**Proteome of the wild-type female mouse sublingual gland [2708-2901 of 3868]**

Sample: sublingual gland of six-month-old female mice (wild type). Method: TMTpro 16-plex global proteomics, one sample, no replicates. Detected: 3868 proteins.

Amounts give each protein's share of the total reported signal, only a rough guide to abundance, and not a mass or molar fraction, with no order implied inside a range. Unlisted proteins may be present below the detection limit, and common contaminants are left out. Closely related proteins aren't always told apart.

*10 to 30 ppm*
- Iron-sulfur clusters transporter ABCB7, mitochondrial (Abcb7)
- Multidrug resistance-associated protein 1 (Abcc1)
- Actin-related protein 10 (Actr10)
- Disintegrin and metalloproteinase domain-containing protein 10 (Adam10)
- Adipose-secreted signaling protein (Adissp)
- ADP-dependent glucokinase (Adpgk)
- A-kinase anchor protein 8-like (Akap8l)
- Aldehyde dehydrogenase family 16 member A1 (Aldh16a1)
- GDP-Man:Man(3)GlcNAc(2)-PP-Dol alpha-1,2-mannosyltransferase (Alg11)
- Ankyrin repeat domain-containing protein 17 (Ankrd17)
- Serine/threonine-protein kinase A-Raf (Araf)
- Rho guanine nucleotide exchange factor 7 (Arhgef7)
- Beta-1,3-galactosyltransferase 5 (B3galt5)
- Beta-1,3-galactosyltransferase 6 (B3galt6)
- Pre-mRNA-splicing factor SPF27 (Bcas2)
- Bcl-2-like protein 13 (Bcl2l13)
- Calcium channel flower homolog (Cacfd1)
- Calcium/calmodulin-dependent protein kinase type II subunit gamma (Camk2g)
- Mitochondrial potassium channel (Ccdc51)
- Coiled-coil domain-containing protein 90B, mitochondrial (Ccdc90b)
- Vacuolar fusion protein CCZ1 homolog (Ccz1)
- CD151 antigen (Cd151)
- Anaphase-promoting complex subunit CDC26 (Cdc26)
- Serine/threonine-protein kinase MRCK gamma (Cdc42bpg)
- Cyclin-dependent kinase 2-associated protein 2 (Cdk2ap2)
- Phosphatidate cytidylyltransferase 2 (Cds2)
- Ceramide transfer protein (Cert1)
- Chitinase-like protein 3 (Chil3)
- Charged multivesicular body protein 3 (Chmp3)
- Cap-specific mRNA (nucleoside-2'-O-)-methyltransferase 1 (Cmtr1)
- Protein canopy homolog 3 (Cnpy3)
- Cytochrome c oxidase assembly factor 6 homolog (Coa6)
- COMM domain-containing protein 2 (Commd2)
- Cleavage and polyadenylation specificity factor subunit 1 (Cpsf1)
- Cleavage and polyadenylation specificity factor subunit 3 (Cpsf3)
- Cellular retinoic acid-binding protein 1 (Crabp1)
- Cullin-4A (Cul4a)
- CWF19-like protein 1 (Cwf19l1)
- Disheveled-associated activator of morphogenesis 1 (Daam1)
- Dynactin subunit 4 (Dctn4)
- 7-dehydrocholesterol reductase (Dhcr7)
- Dehydrogenase/reductase SDR family member 11 (Dhrs11)
- Diablo IAP-binding mitochondrial protein (Diablo)
- DnaJ homolog subfamily C member 7 (Dnajc7)
- Dipeptidyl peptidase 4 (Dpp4)
- Thymidylate kinase (Dtymk)
- Translation initiation factor eIF2B subunit beta (Eif2b2)
- Elongator complex protein 2 (Elp2)
- ER membrane protein complex subunit 3 (Emc3)
- ER membrane protein complex subunit 4 (Emc4)
- ER membrane protein complex subunit 8 (Emc8)
- EMILIN-1 (Emilin1)
- Ectonucleoside triphosphate diphosphohydrolase 6 (Entpd6)
- Ectonucleoside triphosphate diphosphohydrolase 7 (Entpd7)
- Epidermal growth factor receptor substrate 15-like 1 (Eps15l1)
- ERO1-like protein beta (Ero1b)
- Exocyst complex component 2 (Exoc2)
- Oxaloacetate tautomerase FAHD1, mitochondrial (Fahd1)
- Protein FAM50A (Fam50a)
- Protein FAM83H (Fam83h)
- F-BAR domain only protein 2 (Fcho2)
- Formin-binding protein 1-like (Fnbp1l)
- Ferritin light chain 1 (Ftl1)
- RNA-binding protein FXR2 (Fxr2)
- Glutamine--fructose-6-phosphate aminotransferase [isomerizing] 2 (Gfpt2)
- ARF GTPase-activating protein GIT1 (Git1)
- Guanine nucleotide-binding protein-like 1 (Gnl1)
- GRIP1-associated protein 1 (Gripap1)
- Glycogen synthase kinase-3 beta (Gsk3b)
- Glutathione S-transferase theta-2 (Gstt2)
- General transcription factor IIF subunit 1 (Gtf2f1)
- Very-long-chain (3R)-3-hydroxyacyl-CoA dehydratase 3 (Hacd3)
- HBS1-like protein (Hbs1l)
- E3 ubiquitin-protein ligase HECTD1 (Hectd1)
- Homer protein homolog 2 (Homer2)
- Islet cell autoantigen 1 (Ica1)
- Integrator complex subunit 1 (Ints1)
- Importin-9 (Ipo9)
- E3 ubiquitin-protein ligase Itchy (Itch)
- Integrin beta-3 (Itgb3)
- Intermediate conductance calcium-activated potassium channel protein 4 (Kcnn4)
- Kelch-like ECH-associated protein 1 (Keap1)
- Kinesin-like protein KIF13A (Kif13a)
- L-2-hydroxyglutarate dehydrogenase, mitochondrial (L2hgdh)
- Ladinin-1 (Lad1)
- Ragulator complex protein LAMTOR3 (Lamtor3)
- La-related protein 4B (Larp4b)
- Galectin-12 (Lgals12)
- DNA ligase 3 (Lig3)
- Lysophospholipid acyltransferase 5 (Lpcat3)
- Leucine-rich repeat-containing protein 40 (Lrrc40)
- Large subunit GTPase 1 homolog (Lsg1)
- E3 ubiquitin-protein ligase listerin (Ltn1)
- Migration and invasion enhancer 1 (Mien1)
- Ubiquitin carboxyl-terminal hydrolase MINDY-1 (Mindy1)
- Mitochondrial inner membrane protein Mpv17 (Mpv17)
- Large ribosomal subunit protein mL37 (Mrpl37)
- Large ribosomal subunit protein mL46 (Mrpl46)
- Large ribosomal subunit protein mL49 (Mrpl49)
- Small ribosomal subunit protein mS23 (Mrps23)
- Small ribosomal subunit protein mS27 (Mrps27)
- Small ribosomal subunit protein bS1m (Mrps28)
- Small ribosomal subunit protein mS31 (Mrps31)
- Small ribosomal subunit protein uS9m (Mrps9)
- Monofunctional C1-tetrahydrofolate synthase, mitochondrial (Mthfd1l)
- 5-formyltetrahydrofolate cyclo-ligase (Mthfs)
- Myotubularin-related protein 10 (Mtmr10)
- Phosphatidylinositol-3,5-bisphosphate 3-phosphatase MTMR2 (Mtmr2)
- Unconventional myosin-Vb (Myo5b)
- N-alpha-acetyltransferase 10 (Naa10)
- N-alpha-acetyltransferase 25, NatB auxiliary subunit (Naa25)
- N-acetylated-alpha-linked acidic dipeptidase 2 (Naalad2)
- Arylamine N-acetyltransferase 2 (Nat2)
- NADH dehydrogenase [ubiquinone] 1 alpha subcomplex assembly factor 3 (Ndufaf3)
- Adaptin ear-binding coat-associated protein 2 (Necap2)
- Nuclear factor NF-kappa-B p105 subunit (Nfkb1)
- Nipped-B-like protein (Nipbl)
- Protein NipSnap homolog 3B (Nipsnap3b)
- N-myc-interactor (Nmi)
- 7-methylguanosine phosphate-specific 5'-nucleotidase (Nt5c3b)
- Cancer-related nucleoside-triphosphatase homolog (Ntpcr)
- NudC domain-containing protein 2 (Nudcd2)
- Nuclear pore complex protein Nup133 (Nup133)
- Oxysterol-binding protein-related protein 2 (Osbpl2)
- Polyadenylate-binding protein-interacting protein 2B (Paip2b)
- Protein PALS2 (Pals2)
- Bifunctional 3'-phosphoadenosine 5'-phosphosulfate synthase 2 (Papss2)
- InaD-like protein (Patj)
- Purkinje cell protein 4-like protein 1 (Pcp4l1)
- [Pyruvate dehydrogenase [acetyl-transferring]]-phosphatase 1, mitochondrial (Pdp1)
- E3 ubiquitin-protein ligase PDZRN3 (Pdzrn3)
- Pleckstrin homology-like domain family B member 1 (Phldb1)
- GPI-anchor transamidase component PIGS (Pigs)
- PITH domain-containing protein 1 (Pithd1)
- 5'-3' exonuclease PLD3 (Pld3)
- Placenta-expressed transcript 1 protein (Plet1)
- Mitochondrial-processing peptidase subunit beta (Pmpcb)
- Podocalyxin (Podxl)
- DNA polymerase beta (Polb)
- DNA-directed RNA polymerase II subunit RPB2 (Polr2b)
- DNA-directed RNA polymerase II subunit RPB3 (Polr2c)
- RelA-associated inhibitor (Ppp1r13l)
- Proteasome activator complex subunit 3 (Psme3)
- Ras-related protein Rab-25 (Rab25)
- RalA-binding protein 1 (Ralbp1)
- Rap1 GTPase-activating protein 2 (Rap1gap2)
- Histone-binding protein RBBP7 (Rbbp7)
- RalBP1-associated Eps domain-containing protein 1 (Reps1)
- Ribonuclease H2 subunit A (Rnaseh2a)
- E3 ubiquitin-protein ligase RNF114 (Rnf114)
- mRNA cap guanine-N(7) methyltransferase (Rnmt)
- RNA-binding protein Ro60 (RO60)
- Replication protein A 70 kDa DNA-binding subunit (Rpa1)
- Retinoid-inducible serine carboxypeptidase (Scpep1)
- SCY1-like protein 2 (Scyl2)
- Sphingosine-1-phosphate phosphatase 1 (Sgpp1)
- Leucine-rich repeat protein SHOC-2 (Shoc2)
- Choline transporter-like protein 2 (Slc44a2)
- SWI/SNF-related matrix-associated actin-dependent regulator of chromatin subfamily D member 2 (Smarcd2)
- Sphingomyelin phosphodiesterase 4 (Smpd4)
- Acid sphingomyelinase-like phosphodiesterase 3b (Smpdl3b)
- Sortilin (Sort1)
- Signal recognition particle 19 kDa protein (Srp19)
- Serine/arginine-rich splicing factor 10 (Srsf10)
- STAM-binding protein (Stambp)
- Serine/threonine-protein kinase 38-like (Stk38l)
- Serine/threonine-protein kinase 4 (Stk4)
- SUN domain-containing protein 1 (Sun1)
- Transcription elongation factor SPT4-A (Supt4h1a)
- Synaptotagmin-like protein 4 (Sytl4)
- Deoxyribonuclease TATDN1 (Tatdn1)
- Tax1-binding protein 1 homolog (Tax1bp1)
- Tudor domain-containing protein 3 (Tdrd3)
- Mitochondrial import inner membrane translocase subunit Tim10 (Timm10)
- EKC/KEOPS complex subunit Tprkb (Tprkb)
- Trafficking protein particle complex subunit 4 (Trappc4)
- Trafficking protein particle complex subunit 5 (Trappc5)
- TRIO and F-actin-binding protein (Triobp)
- Tetratricopeptide repeat protein 39A (Ttc39a)
- Golgi apparatus membrane protein TVP23 homolog B (Tvp23b)
- UBX domain-containing protein 1 (Ubxn1)
- Ubiquitin carboxyl-terminal hydrolase isozyme L1 (Uchl1)
- Protein unc-13 homolog B (Unc13b)
- Vesicle transport protein USE1 (Use1)
- Upstream stimulatory factor 1 (Usf1)
- Ubiquitin carboxyl-terminal hydrolase 16 (Usp16)
- Vacuolar protein sorting-associated protein 52 homolog (Vps52)
- Serine/threonine-protein kinase VRK3 (Vrk3)
- WW domain-binding protein 2 (Wbp2)
- Exportin-7 (Xpo7)
- X-ray repair cross-complementing protein 5 (Xrcc5)
- Tyrosine--tRNA ligase, mitochondrial (Yars2)
- Protein YIPF5 (Yipf5)
- Zinc finger protein-like 1 (Zfpl1)